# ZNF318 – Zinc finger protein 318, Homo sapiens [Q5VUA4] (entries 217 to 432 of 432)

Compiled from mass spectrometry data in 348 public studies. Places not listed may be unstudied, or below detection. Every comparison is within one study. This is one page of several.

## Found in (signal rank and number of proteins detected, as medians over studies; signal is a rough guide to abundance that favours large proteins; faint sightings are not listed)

• cultured cancer cells  #5500 of 8300 (1 study)
• OVCAR-3 cells  #5600 of 8700 (2 studies, 5000 to 6200)
• NCI-H1975 cells  #5500 of 7900 (1 study)
• DLD-1 cells  #5800 of 8900 (3 studies, 4400 to 5900)
• iPSC-derived macrophages  #6200 of 9100 (1 study)

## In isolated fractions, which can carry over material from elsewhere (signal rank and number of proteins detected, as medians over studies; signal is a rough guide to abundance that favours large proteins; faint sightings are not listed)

• MRC-5 cells, membranes  #190 of 870 (1 study)
• Huh7 cells, nucleus  #780 of 4200 (1 study)
• HEK293 cells, chromatin  #810 of 4500 (1 study)
• naive pluripotent stem cells, chromatin  #1200 of 5600 (1 study)
• HEK293F cells, nucleus  #1300 of 5100 (1 study)
• fibroblasts, nucleus (Homo sapiens with Murine respirovirus)  #1900 of 6600 (1 study)
• fibroblasts, nucleus  #2000 of 6600 (1 study)

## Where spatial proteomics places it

• nucleus  U2OS cells, NCI-H1568 cells, NCI-H1975 cells, NCI-H2009 cells, NCI-H727 cells, iNeurons
• nucleosol  HCC827 cells, MCF7 cells, NCI-H322 cells

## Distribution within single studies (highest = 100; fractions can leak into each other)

• HCC1569 cells 100, LCC2 cells 87, HCC1937 cells 85, MCF7 cells 71, down to HCC70 cells 52
• HCC1143 cells 100, MDA-MB-157 cells 71, CAL-51 cells 68, HCC1419 cells 60, down to HCC38 cells 43
• embryoid bodies 100, induced pluripotent stem cells 73, foreskin fibroblasts 55
• COG-LL-356h cells 100, KOPN-8 cells 98, HPB-ALL cells 86, REH cells 83, down to COG-LL-394h cells 43
• HEK293T cells 100, U2OS cells 72, RPE1 cells 62, HCT116 cells 39
• PANC-1 cells 100, SW1990 cells 35, Panc 10.05 cells 33, HPAC cells 33, down to AsPC-1 cells 4

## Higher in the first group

• TGS1 knockdown vs control shRNA — human acute myeloid leukaemia cells — 1.6× (n=3)
• EBV infection (4 days) vs uninfected — primary B cells isolated from human peripheral blood and cultured — 1.4× (n=3)
• EBV infection (7 days) vs uninfected — primary B cells isolated from human peripheral blood and cultured — 1.6× (n=3)
• EBV infection (14 days) vs uninfected — primary B cells isolated from human peripheral blood and cultured — 1.7× (n=3)
• EBV infection (28 days) vs uninfected — primary B cells isolated from human peripheral blood and cultured — 1.6× (n=3)
• STM METTL3 inhibitor vs DMSO — cultured human cells — 1.3× (n=4)
• embryoid bodies vs iPSCs — embryoid bodies differentiated from human hi12 iPSCs vs human hi12 induced pluripotent stem cells — 1.3× (n=3)
• orthochromatic stage vs polychromatophilic stage — FACS-sorted erythroid cells from in vitro differentiation of human CD34+ hematopoietic stem and progenitor cells — 2.1× (n=4)
• heat shock vs control — crude chromatin fraction of human HEK293 cells — 1.7× (n=3)
• iPSC 201B7 vs parental dermal fibroblasts — human induced pluripotent stem cells 201B7 vs human dermal fibroblasts HDF1388 in culture — 2.1× (n=3)
• day 5 vs day 0 of doxycycline-induced NGN3 differentiation — human NGN3-inducible iPSC-derived neurons (NGN3m line) differentiated in culture — 2.3× (n=3)
• day 5 vs day 3 of doxycycline-induced NGN3 differentiation — human NGN3-inducible iPSC-derived neurons (NGN3m line) differentiated in culture — 1.9× (n=3)
• day 11 of differentiation vs day 0 iPSCs — human Ff-I01 iPSCs differentiated into hepatocyte-like cells in 2D culture — 1.4× (n=3)
• day 13 of differentiation vs day 0 iPSCs — human Ff-I01 iPSCs differentiated into hepatocyte-like cells in 2D culture — 1.6× (n=3)
• large cell neuroendocrine carcinoma vs adenocarcinoma — early-stage non-small cell lung cancer tumours — 1.5× (n=10)
• 500 nM brequinar (7 days) vs DMSO — human PaTu-8902 pancreatic cancer cells — 1.6× (n=3)
• retinoic acid in 10% FBS for 6 days vs undifferentiated — human SH-SY5Y neuroblastoma cells — 2.1× (n=3)
• retinoic acid then retinoic acid plus TPA in 10% FBS for 6 days vs undifferentiated — human SH-SY5Y neuroblastoma cells — 1.8× (n=3)
• retinoic acid then retinoic acid plus TPA in 3% FBS for 6 days vs undifferentiated — human SH-SY5Y neuroblastoma cells — 1.7× (n=3)

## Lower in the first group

• osteogenic induction for 14 days vs growth medium (day 0), mock control cells — human ASC/TERT1 adipose-derived mesenchymal stem cells carrying an empty vector — 1.8× (n=3)
• STBD1 siRNA knockdown vs control siRNA — human clear cell renal cell carcinoma (ccRCC) cell line cells — 1.7× (n=3)
• cortical organoids (IDMA medium) vs undifferentiated iPSCs — 10-week cortical organoids differentiated from human induced pluripotent stem cells vs human induced pluripotent stem cells (UCLiOO017-A-1 line) — 2.3× (n=3)
• covalent PIN1 inhibitor CL41 vs DMSO — cultured human cells — 1.3× (n=2)
• 5 µM FRB44 vs untreated — patient-derived GNS166 glioma stem cells cultured as adherent neural stem cell cultures — 1.9× (n=4)
• 5 µM FRB56 vs untreated — patient-derived GNS166 glioma stem cells cultured as adherent neural stem cell cultures — 1.8× (n=4)
• hypoxia (1% O2, 1 week) vs normoxia (21% O2) — human HEK293 wild-type cells — 2× (n=3)
• MG132 vs DMSO in complete medium — human HEK293T cells — 1.8× (n=4)
• MG132 vs DMSO in cysteine-free medium — human HEK293T cells — 2× (n=4)
• narciclasine (24 h) vs DMSO — human HMC3 microglial cells — 1.8× (n=3)
• Torin2 (24 h) vs DMSO — human HMC3 microglial cells — 1.7× (n=3)
• PHD2 and GSTP1 double knockout vs control — human HT29 colorectal cancer cells — 1.8× (n=3)
• SARS-CoV infection (24 h) vs mock — human Huh7 hepatoma cells — 1.6× (n=3)
• Inflachromene (5 days) vs untreated — proliferative early-passage human IMR90 lung fibroblasts — 2.1× (n=3)
• hydrogen peroxide (2 h, lysed 24 h later) vs untreated — proliferative early-passage human IMR90 lung fibroblasts — 1.5× (n=3)
• day 14 of neuronal induction vs undifferentiated iPSCs — human iPSC-derived cells carrying doxycycline-inducible NGN2, cultured feeder-free — 1.7× (n=3)
• day 60 vs day 5 of maturation, cTnC D65A mutant — human iPSC-derived cardiomyocytes — 5.7× (n=3)
• day 17 of differentiation vs day 0 — human induced pluripotent stem cells differentiated into keratinocytes in culture — 1.5× (n=5)
• H1N1 (MOI 5, 5 days) vs mock infection — human iPSC-derived (KOLF2.1J) neurons differentiated for 21 days — 1.6× (n=3)
• day 21 of differentiation vs day 0 iPSCs — human Ff-I01 iPSCs differentiated into hepatocyte-like cells in 2D culture — 1.4× (n=3)
• heat shock (0 h recovery) vs mock shock — NP-40-soluble proteins of human K562 cells — 1.9× (n=3)
• heat shock (1 h recovery) vs mock shock — NP-40-soluble proteins of human K562 cells — 1.7× (n=3)
• heat shock (2 h recovery) vs mock shock — NP-40-soluble proteins of human K562 cells — 1.7× (n=3)
• imatinib-resistant ImR vs parental K562, both drug-free — human K562 chronic myeloid leukemia cells and their imatinib-resistant derivative ImR — 1.3× (n=4)
• LNCaP prostate cancer cells vs benign RWPE-1 cells, both in MEM — human LNCaP prostate cancer cells vs human RWPE-1 benign prostate epithelial cells — 2.5× (n=3)
• palbociclib (7 days) vs DMSO, serum-free medium for the last 24 h — human MDA-MB-231 breast cancer cells — 1.4× (n=3)
• wheldone (1 µM, 24 h) vs DMSO — human OV231 ovarian cancer cells — 1.5× (n=3)
• day 59 duct-like organoids vs day 13 pancreatic progenitors — pancreatic cells differentiated in vitro from human embryonic stem cell line HUES8 — 1.3× (n=3)
• day 18 vs day 0 of neuronal induction, 2D culture — human ReNcell neural stem cells differentiated into neurons — 1.6× (n=2)
• day 8 vs day 0 of neuronal induction, 3D culture — human ReNcell neural stem cells differentiated into neurons — 1.3× (n=2)
• day 18 vs day 0 of neuronal induction, 3D culture — human ReNcell neural stem cells differentiated into neurons — 1.4× (n=2)
• differentiation for 10 days vs undifferentiated, wild type — human SH-SY5Y neuroblastoma cells — 1.8× (n=3)
• PMA-differentiated M0 macrophages vs undifferentiated THP-1 monocytes — PMA-differentiated human THP-1 macrophages vs human THP-1 cells — 1.9× (n=3)
• aging vs control — human WI-38 fibroblast cells — 2.2×

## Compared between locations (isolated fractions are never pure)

• blood outgrowth endothelial cells vs umbilical vein endothelial cells, both untreated — Homo sapiens — 1.9× lower (n=3)
• nucleus vs cytosol, resting cells — Homo sapiens CD4+ T cells — 3.1× higher (n=3)
• fibroblasts vs iPSCs — Homo sapiens — 1.3× lower (n=3)
• nuclear vs cytoplasmic fraction, mock-infected — Homo sapiens foreskin fibroblasts — quantified only in Nucleus mock (n=3)
• nuclear fraction vs cytoplasmic fraction — Homo sapiens HEK293F cells — quantified only in nucleus input (n=4)
• microsomes vs cell lysate — human HEK293T cells expressing cleavable epitope-tagged REEP5 — 1.6× lower (n=3)
• microsomes vs cell lysate — human HEK293T cells expressing cleavable epitope-tagged SEC61b — 1.4× lower (n=3)
• HT-29 cells vs iPSCs — Homo sapiens — 1.4× lower (n=3)
• nucleus vs cytosol — human neural stem cells — 1.6× higher (n=4)

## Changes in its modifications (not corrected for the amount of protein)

• K882 acetylation (Q5VUA4): KANSL2 knockout vs wild type — human JJN3 multiple myeloma cells — 1.3× higher (n=4)
• S1037 phosphorylation (Q5VUA4): 10% serum (10 min) vs untreated — human cardiac myocytes (HCM) in culture — 2.4× lower (n=4)
• S1037 phosphorylation (Q5VUA4): differentiated adipocytes (solvent) vs preadipocytes — differentiated human SGBS adipocytes at day 12 vs human SGBS preadipocytes — 12× higher (n=4)
• S1037 phosphorylation (Q5VUA4): SCF (30 min) vs untreated — human skin-derived mast cells cultured from skin — 1.5× lower (n=3)
• S1037 phosphorylation (Q5VUA4): SCF (30 min) vs untreated — human skin-derived mast cells cultured from foreskin tissue — 1.5× lower (n=3)
• S1043 phosphorylation (Q5VUA4): MRTX1257 (24 h) vs DMSO — human NCI-H358 lung cancer cells — 1.5× lower (n=4)
• S1043 phosphorylation (Q5VUA4): MRTX1257 (72 h) vs DMSO — human NCI-H358 lung cancer cells — 1.5× lower (n=4)
• S1043 phosphorylation (Q5VUA4): cisplatin for 24 h vs untreated, V5 control cells — human OVCAR5 ovarian cancer cells — 1.8× lower (n=4)
• S1043 phosphorylation (Q5VUA4): cisplatin for 24 h vs untreated, V5-CT45 cells — human OVCAR5 ovarian cancer cells — quantified only in CT45 untreated (n=4)
• S1238 phosphorylation (Q5VUA4): cisplatin for 24 h vs untreated, V5 control cells — human OVCAR5 ovarian cancer cells — 2.2× higher (n=4)
• S1238 phosphorylation (Q5VUA4): cisplatin for 24 h vs untreated, V5-CT45 cells — human OVCAR5 ovarian cancer cells — 6.4× higher (n=4)
• S1243 phosphorylation (Q5VUA4): FGF4 (1 h) vs untreated — human MCF-7 breast cancer cells — 1.8× lower (n=3)
• S1267 phosphorylation (Q5VUA4): 30 min anti-IgM stimulation vs unstimulated, both with DMSO solvent — human BL-2 Burkitt lymphoma cells — 1.3× higher (n=2)
• S136 phosphorylation (Q5VUA4): 10% serum (10 min) vs untreated — human cardiac myocytes (HCM) in culture — 1.5× lower (n=4)
• S136 phosphorylation (Q5VUA4): cardiac progenitor cell EVs (30 min) vs PBS — human HMEC-1 microvascular endothelial cells — 1.6× higher (n=3)
• S136 phosphorylation (Q5VUA4): 2 µM rosiglitazone vs solvent control — differentiated human SGBS adipocytes at day 12 — 1.5× lower (n=4)
• S136 phosphorylation (Q5VUA4): LB-100 (4 µM, 12 h) vs untreated — human SW-480 colorectal adenocarcinoma cells — 1.8× lower (n=4)
• S1420 phosphorylation (Q5VUA4): vvDD-IL2 vaccinia virus infection vs mock — human PANC-1 pancreatic carcinoma cells — 1.3× higher (n=4)
• S1420 phosphorylation (Q5VUA4): USP7 inhibitor (4 h) vs untreated — human retinal pigment epithelial cells — 1.3× higher (n=2)
• S1420 phosphorylation (Q5VUA4): okadaic acid vs untreated — human retinal pigment epithelial cells — 1.4× higher (n=3)
• S1558 phosphorylation (Q5VUA4): DYRK1B-SFB overexpression (doxycycline, 36 h) vs DYRK1B control line — human RPE1 epithelial cells — 1.5× lower (n=2)
• S1558 phosphorylation (Q5VUA4): DYRK1A(WT)-SFB overexpression vs parental — human RPE-1 retinal pigment epithelial cells — 1.9× lower (n=4)
• S1558 phosphorylation (Q5VUA4): kinase-dead DYRK1A(K188R)-SFB vs wild-type DYRK1A-SFB overexpression — human RPE-1 retinal pigment epithelial cells — 1.4× higher (n=4)
• S168 phosphorylation (Q5VUA4): vvDD-IL2 vaccinia virus infection vs mock — human PANC-1 pancreatic carcinoma cells — 1.3× higher (n=4)
• S173 phosphorylation (Q5VUA4): FGF4 (1 h) vs untreated — human MCF-7 breast cancer cells — 1.8× higher (n=3)
• S173 phosphorylation (Q5VUA4): lapatinib (24 h) vs DMSO — human OE19 oesophageal adenocarcinoma cells — 1.7× higher (n=3)
• S173 phosphorylation (Q5VUA4): USP7 inhibitor (4 h) vs untreated — human retinal pigment epithelial cells — 1.5× lower (n=2)
• S173 phosphorylation (Q5VUA4): okadaic acid vs untreated — human retinal pigment epithelial cells — 1.5× lower (n=3)
• S173 phosphorylation (Q5VUA4): 2 µM rosiglitazone vs solvent control — differentiated human SGBS adipocytes at day 12 — 11× higher (n=4)
• S173 phosphorylation (Q5VUA4): 4 days vs 0 min of differentiation — human pluripotent stem cells differentiating into cerebral organoids — 1.3× higher (n=4)
• S1856 phosphorylation (Q5VUA4): Salmonella infection (2 h) vs uninfected — human HCT116 cells — 1.6× higher (n=3)
• S1856 phosphorylation (Q5VUA4): cisplatin for 24 h vs untreated, V5-CT45 cells — human OVCAR5 ovarian cancer cells — 1.6× lower (n=4)
• S1856 phosphorylation (Q5VUA4): vvDD-IL2 vaccinia virus infection vs mock — human PANC-1 pancreatic carcinoma cells — 1.4× lower (n=4)
• S1856 phosphorylation (Q5VUA4): copanlisib plus subasumstat (24 h) vs vehicle control (24 h) — human pancreatic ductal adenocarcinoma cells — 1.6× lower (n=3)
• S1896 phosphorylation (Q5VUA4): hypoxia and glucose deprivation vs normoxia and glucose-replete — human 5637 bladder cancer cells — 2.5× lower (n=3)
• S1896 phosphorylation (Q5VUA4): 30 min anti-IgM stimulation vs unstimulated, both with DMSO solvent — human BL-2 Burkitt lymphoma cells — 2.3× lower (n=2)
• S1896 phosphorylation (Q5VUA4): MRTX1257 (24 h) vs DMSO — human NCI-H358 lung cancer cells — 2× lower (n=4)
• S1896 phosphorylation (Q5VUA4): vvDD-IL2 vaccinia virus infection vs mock — human PANC-1 pancreatic carcinoma cells — 2× lower (n=4)
• S1896 phosphorylation (Q5VUA4): copanlisib plus subasumstat (24 h) vs vehicle control (24 h) — human pancreatic ductal adenocarcinoma cells — 1.8× lower (n=3)
• S1896 phosphorylation (Q5VUA4): DYRK1B-SFB overexpression (doxycycline, 36 h) vs DYRK1B control line — human RPE1 epithelial cells — 1.4× lower (n=2)
• S1896 phosphorylation (Q5VUA4): DYRK1A(WT)-SFB overexpression vs parental — human RPE-1 retinal pigment epithelial cells — 2.1× lower (n=4)
• S1896 phosphorylation (Q5VUA4): kinase-dead DYRK1A(K188R)-SFB vs wild-type DYRK1A-SFB overexpression — human RPE-1 retinal pigment epithelial cells — 2.3× higher (n=4)
• S1896 phosphorylation (Q5VUA4): MRTX1257 (24 h) vs DMSO — human SW837 colorectal cancer cells — 1.4× lower (n=4)
• S1945 phosphorylation (Q5VUA4): Prostetin (250 nM, 1 h) vs DMSO, both stimulated with bFGF — human D425 medulloblastoma cells — 1.4× lower (n=3)
• S1945 phosphorylation (Q5VUA4): brigatinib (2.5 µM, 24 h) vs untreated — human OVCAR-8 ovarian cancer cells — 1.6× lower (n=3)
• S1971 phosphorylation (Q5VUA4): vvDD-IL2 vaccinia virus infection vs mock — human PANC-1 pancreatic carcinoma cells — 1.3× lower (n=4)
• S1971 phosphorylation (Q5VUA4): copanlisib plus subasumstat (24 h) vs vehicle control (24 h) — human pancreatic ductal adenocarcinoma cells — 1.9× lower (n=3)
• S2030 phosphorylation (Q5VUA4): 10% serum (10 min) vs untreated — human cardiac myocytes (HCM) in culture — 2.7× lower (n=4)
• S2050 phosphorylation (Q5VUA4): vvDD-IL2 vaccinia virus infection vs mock — human PANC-1 pancreatic carcinoma cells — 1.6× lower (n=4)
• S207 phosphorylation (Q5VUA4): vvDD-IL2 vaccinia virus infection vs mock — human PANC-1 pancreatic carcinoma cells — 1.4× higher (n=4)
• S2091 phosphorylation (Q5VUA4): lapatinib (24 h) vs DMSO — human OE19 oesophageal adenocarcinoma cells — 2.2× higher (n=3)
• S2091 phosphorylation (Q5VUA4): vvDD-IL2 vaccinia virus infection vs mock — human PANC-1 pancreatic carcinoma cells — 1.4× higher (n=4)
• S2091 phosphorylation (Q5VUA4): DYRK1A(WT)-SFB overexpression vs parental — human RPE-1 retinal pigment epithelial cells — 2.3× higher (n=4)
• S2091 phosphorylation (Q5VUA4): kinase-dead DYRK1A(K188R)-SFB vs wild-type DYRK1A-SFB overexpression — human RPE-1 retinal pigment epithelial cells — 2.4× lower (n=4)
• S2091 phosphorylation (Q5VUA4): SCF (30 min) vs untreated — human skin-derived mast cells cultured from skin — 3.5× lower (n=3)
• S2091 phosphorylation (Q5VUA4): SCF (30 min) vs untreated — human skin-derived mast cells cultured from foreskin tissue — 3.5× lower (n=3)
• S2091 phosphorylation (Q5VUA4): 4 days vs 0 min of differentiation — human pluripotent stem cells differentiating into cerebral organoids — 1.3× higher (n=4)
• S2101 phosphorylation (Q5VUA4): cisplatin for 24 h vs untreated, V5-CT45 cells — human OVCAR5 ovarian cancer cells — 1.8× lower (n=4)
• S2101 phosphorylation (Q5VUA4): SCF (8 min) vs untreated — human skin-derived mast cells cultured from skin — 1.8× lower (n=3)
• S2101 phosphorylation (Q5VUA4): SCF (30 min) vs untreated — human skin-derived mast cells cultured from skin — 2.1× lower (n=3)
• S2101 phosphorylation (Q5VUA4): SCF (8 min) vs untreated — human skin-derived mast cells cultured from foreskin tissue — 1.8× lower (n=3)
• S2101 phosphorylation (Q5VUA4): SCF (30 min) vs untreated — human skin-derived mast cells cultured from foreskin tissue — 2.1× lower (n=3)
• S2101 phosphorylation (Q5VUA4): 8 days vs 0 min of differentiation — human pluripotent stem cells differentiating into cerebral organoids — 1.3× higher (n=4)
• S2101 phosphorylation (Q5VUA4): LB-100 (4 µM, 12 h) vs untreated — human SW-480 colorectal adenocarcinoma cells — 1.9× lower (n=4)
• S2150 phosphorylation (Q5VUA4): vvDD-IL2 vaccinia virus infection vs mock — human PANC-1 pancreatic carcinoma cells — 1.6× higher (n=4)
• S2160 phosphorylation (Q5VUA4): 30 min anti-IgM stimulation vs unstimulated, both with DMSO solvent — human BL-2 Burkitt lymphoma cells — 2× higher (n=2)
• S2189 phosphorylation (Q5VUA4): 30 min anti-IgM stimulation vs unstimulated, both with DMSO solvent — human BL-2 Burkitt lymphoma cells — 1.3× higher (n=2)
• S2189 phosphorylation (Q5VUA4): vvDD-IL2 vaccinia virus infection vs mock — human PANC-1 pancreatic carcinoma cells — 1.3× higher (n=4)
• S2189 and/or S2192 phosphorylation (Q5VUA4): CT45 siRNA vs control siRNA, untreated — human 59M ovarian cancer cells — 2.5× higher (n=4)
• S2192 phosphorylation (Q5VUA4): vvDD-IL2 vaccinia virus infection vs mock — human PANC-1 pancreatic carcinoma cells — 1.4× higher (n=4)
• S2243 phosphorylation (Q5VUA4): orthochromatic stage vs polychromatophilic stage — FACS-sorted erythroid cells from in vitro differentiation of human CD34+ hematopoietic stem and progenitor cells — 2.8× lower (n=4)
• S464 phosphorylation (Q5VUA4): CT45 siRNA vs control siRNA, untreated — human 59M ovarian cancer cells — 1.6× lower (n=4)
• S464 phosphorylation (Q5VUA4): DYRK1A(WT)-SFB overexpression vs parental — human RPE-1 retinal pigment epithelial cells — 1.6× lower (n=4)
• S464 phosphorylation (Q5VUA4): MRTX1257 (72 h) vs DMSO — human SW837 colorectal cancer cells — 1.5× higher (n=4)
• S501 phosphorylation (Q5VUA4): 10% serum (10 min) vs untreated — human BT-474 cells — 3.1× higher (n=4)
• S501 phosphorylation (Q5VUA4): 10% serum (10 min) vs untreated — human DLD-1 cells — 2.9× higher (n=4)
• S501 phosphorylation (Q5VUA4): 10% serum (10 min) vs untreated — human HepG2 cells — 1.6× higher (n=4)
• S501 phosphorylation (Q5VUA4): 10% serum (10 min) vs untreated — human ML-1 cells — 3.6× higher (n=4)
• S501 phosphorylation (Q5VUA4): vvDD-IL2 vaccinia virus infection vs mock — human PANC-1 pancreatic carcinoma cells — 1.4× higher (n=4)
• S501 phosphorylation (Q5VUA4): DYRK1A(WT)-SFB overexpression vs parental — human RPE-1 retinal pigment epithelial cells — 2.4× lower (n=4)
• S501 phosphorylation (Q5VUA4): kinase-dead DYRK1A(K188R)-SFB vs wild-type DYRK1A-SFB overexpression — human RPE-1 retinal pigment epithelial cells — 2.7× higher (n=4)
• S527 phosphorylation (Q5VUA4): 30 min anti-IgM stimulation vs unstimulated, both with DMSO solvent — human BL-2 Burkitt lymphoma cells — 1.8× higher (n=2)
• S527 phosphorylation (Q5VUA4): 10% serum (10 min) vs untreated — human cardiac myocytes (HCM) in culture — 2.1× higher (n=4)
• S527 phosphorylation (Q5VUA4): 10% serum (10 min) vs untreated — human DLD-1 cells — 3.6× higher (n=4)
• S527 phosphorylation (Q5VUA4): MRTX1257 (24 h) vs DMSO — human NCI-H358 lung cancer cells — 1.8× lower (n=4)
• S527 phosphorylation (Q5VUA4): MRTX1257 (72 h) vs DMSO — human NCI-H358 lung cancer cells — 1.7× lower (n=4)
• S527 phosphorylation (Q5VUA4): Salmonella infection (30 min) vs uninfected — human HCT116 cells — 1.7× higher (n=3)
• S527 phosphorylation (Q5VUA4): Salmonella infection for 2 h vs 30 min — human HCT116 cells — 1.6× lower (n=3)
• S527 phosphorylation (Q5VUA4): FGF4 (1 h) vs untreated — human MCF-7 breast cancer cells — 2.8× higher (n=3)
• S527 phosphorylation (Q5VUA4): MRTX1257 (24 h) vs DMSO — human MIA PaCa-2 pancreatic cancer cells — 1.3× lower (n=4)
• S527 phosphorylation (Q5VUA4): 10% serum (10 min) vs untreated — human ML-1 cells — 2.4× higher (n=4)
• S527 phosphorylation (Q5VUA4): cisplatin for 24 h vs untreated, V5 control cells — human OVCAR5 ovarian cancer cells — 1.5× lower (n=4)
• S527 phosphorylation (Q5VUA4): cisplatin for 24 h vs untreated, V5-CT45 cells — human OVCAR5 ovarian cancer cells — 1.6× lower (n=4)
• S527 phosphorylation (Q5VUA4): vvDD-IL2 vaccinia virus infection vs mock — human PANC-1 pancreatic carcinoma cells — 1.4× higher (n=4)
• S527 phosphorylation (Q5VUA4): SCF (8 min) vs untreated — human skin-derived mast cells cultured from skin — 4.7× higher (n=3)
• S527 phosphorylation (Q5VUA4): SCF (30 min) vs untreated — human skin-derived mast cells cultured from skin — 3.6× higher (n=3)
• S527 phosphorylation (Q5VUA4): SCF (8 min) vs untreated — human skin-derived mast cells cultured from foreskin tissue — 4.7× higher (n=3)
• S527 phosphorylation (Q5VUA4): SCF (30 min) vs untreated — human skin-derived mast cells cultured from foreskin tissue — 3.6× higher (n=3)
• S527 phosphorylation (Q5VUA4): additional 10% serum (10 min) vs untreated — human SU-DHL-4 cells — 2.5× higher (n=4)
• S527 phosphorylation (Q5VUA4): MRTX1257 (24 h) vs DMSO — human SW837 colorectal cancer cells — 1.5× lower (n=4)
• S527 phosphorylation (Q5VUA4): trametinib (1 µM, 2 h) vs DMSO — human WM239a melanoma cells stably expressing BRAF V600E — 2.4× lower (n=4)
• S59 phosphorylation (Q5VUA4): MRTX1257 (24 h) vs DMSO — human MIA PaCa-2 pancreatic cancer cells — 1.3× higher (n=4)
• S653 phosphorylation (Q5VUA4): 10% serum (10 min) vs untreated — human cardiac myocytes (HCM) in culture — 20× lower (n=4)
• S670 phosphorylation (Q5VUA4): 1 day vs 0 min of differentiation — human pluripotent stem cells differentiating into cerebral organoids — 1.5× higher (n=4)
• S670 phosphorylation (Q5VUA4): 8 days vs 0 min of differentiation — human pluripotent stem cells differentiating into cerebral organoids — 1.8× higher (n=4)
• S688 phosphorylation (Q5VUA4): 10% serum (10 min) vs untreated — human DLD-1 cells — 52× lower (n=4)
• S69 and/or S71 phosphorylation (Q5VUA4): okadaic acid vs untreated — human retinal pigment epithelial cells — 1.4× lower (n=3)
• S692 phosphorylation (Q5VUA4): 10% serum (10 min) vs untreated — human HaCaT cells — 18× lower (n=4)
• S692 phosphorylation (Q5VUA4): 10% serum (10 min) vs untreated — human HepG2 cells — 58× higher (n=4)
• S709 phosphorylation (Q5VUA4): cisplatin for 24 h vs untreated, V5-CT45 cells — human OVCAR5 ovarian cancer cells — 2.1× lower (n=4)
• S709 phosphorylation (Q5VUA4): vvDD-IL2 vaccinia virus infection vs mock — human PANC-1 pancreatic carcinoma cells — 1.6× lower (n=4)
• S709 phosphorylation (Q5VUA4): DYRK1B-SFB overexpression (doxycycline, 36 h) vs DYRK1B control line — human RPE1 epithelial cells — 1.3× lower (n=2)
• S79 phosphorylation (Q5VUA4): vvDD-IL2 vaccinia virus infection vs mock — human PANC-1 pancreatic carcinoma cells — 1.4× higher (n=4)
• S89 phosphorylation (Q5VUA4): vvDD-IL2 vaccinia virus infection vs mock — human PANC-1 pancreatic carcinoma cells — 1.6× higher (n=4)
• S89 and/or S91 phosphorylation (Q5VUA4): orthochromatic stage vs polychromatophilic stage — FACS-sorted erythroid cells from in vitro differentiation of human CD34+ hematopoietic stem and progenitor cells — 2.2× lower (n=4)
• S89 and/or S91 phosphorylation (Q5VUA4): tamoxifen-resistant (TAMR) vs parental, both serum-starved and unstimulated — human MCF7 breast cancer cells — 12× lower (n=3)
• S89 and/or S91 phosphorylation (Q5VUA4): EGF 5 nM (10 min) vs unstimulated in parental cells — human MCF7 breast cancer cells — 12× lower (n=3)
• T1269 phosphorylation (Q5VUA4): 30 min anti-IgM stimulation vs unstimulated, both with DMSO solvent — human BL-2 Burkitt lymphoma cells — 1.7× higher (n=2)
• T161 phosphorylation (Q5VUA4): 10% serum (10 min) vs untreated — human cardiac myocytes (HCM) in culture — 3.5× lower (n=4)
• T161 phosphorylation (Q5VUA4): 10% serum (10 min) vs untreated — human HaCaT cells — 1.9× lower (n=4)
• T1847 phosphorylation (Q5VUA4): 30 min anti-IgM stimulation vs unstimulated, both with DMSO solvent — human BL-2 Burkitt lymphoma cells — 1.6× lower (n=2)
• T1847 phosphorylation (Q5VUA4): 10% serum (10 min) vs untreated — human HaCaT cells — 16× lower (n=4)
• T1847 phosphorylation (Q5VUA4): vvDD-IL2 vaccinia virus infection vs mock — human PANC-1 pancreatic carcinoma cells — 1.7× lower (n=4)
• T1847 phosphorylation (Q5VUA4): copanlisib plus subasumstat (24 h) vs vehicle control (24 h) — human pancreatic ductal adenocarcinoma cells — 1.7× lower (n=3)
• T1847 phosphorylation (Q5VUA4): 4 days vs 0 min of differentiation — human pluripotent stem cells differentiating into cerebral organoids — 1.6× lower (n=4)
• T1847 phosphorylation (Q5VUA4): 8 days vs 0 min of differentiation — human pluripotent stem cells differentiating into cerebral organoids — 1.5× lower (n=4)
• T1883 phosphorylation (Q5VUA4): MRTX1257 (24 h) vs DMSO — human NCI-H358 lung cancer cells — 1.7× lower (n=4)
• T1883 phosphorylation (Q5VUA4): vvDD-IL2 vaccinia virus infection vs mock — human PANC-1 pancreatic carcinoma cells — 1.5× lower (n=4)
• T2085 phosphorylation (Q5VUA4): lapatinib (24 h) vs DMSO — human OE19 oesophageal adenocarcinoma cells — 2.1× higher (n=3)
• T842 phosphorylation (Q5VUA4): 30 min anti-IgM stimulation vs unstimulated, both with DMSO solvent — human BL-2 Burkitt lymphoma cells — 2.1× lower (n=2)
• T842 phosphorylation (Q5VUA4): MRTX1257 (24 h) vs DMSO — human NCI-H358 lung cancer cells — 2× lower (n=4)
• T842 phosphorylation (Q5VUA4): vvDD-IL2 vaccinia virus infection vs mock — human PANC-1 pancreatic carcinoma cells — 1.6× lower (n=4)
• T842 phosphorylation (Q5VUA4): LB-100 (4 µM, 12 h) vs untreated — human SW-480 colorectal adenocarcinoma cells — 1.7× higher (n=4)
• Y794 and/or Y797 phosphorylation (Q5VUA4): okadaic acid vs untreated — human retinal pigment epithelial cells — 1.4× higher (n=3)